# Caenorhabditis elegans Translocation protein SEC62 (C18E9.2) [Q18093]

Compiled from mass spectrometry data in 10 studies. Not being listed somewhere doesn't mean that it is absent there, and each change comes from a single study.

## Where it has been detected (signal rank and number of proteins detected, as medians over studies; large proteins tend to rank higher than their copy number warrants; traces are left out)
intestine — no. 760 of 1800 (1 study)
young adult — no. 1300 of 5400 (1 study)
larva — no. 1800 of 3300 (1 study)
whole organism — no. 2000 of 3800 (3 studies, 1900 to 2300)
dauer larva — no. 1900 of 3100 (1 study)
whole body — no. 2400 of 4900 (2 studies, 2100 to 2700)
whole animal — no. 2900 of 6000 (1 study)

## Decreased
UV-B (60 mJ/cm2, 6 h) vs mock treatment — whole L1 larvae of Caenorhabditis elegans (wild type N2) — 1.8× (n=5)
UV-B (60 mJ/cm2, 6 h) vs mock treatment — whole L1 larvae of Caenorhabditis elegans lin-52(n771) mutants — 1.7× (n=5)
day 15 vs day 1 of adulthood, wild type — whole adult C. elegans worms — 1.9× (n=4)

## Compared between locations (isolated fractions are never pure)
gonad vs intestine — Caenorhabditis elegans — 11× lower (n=3)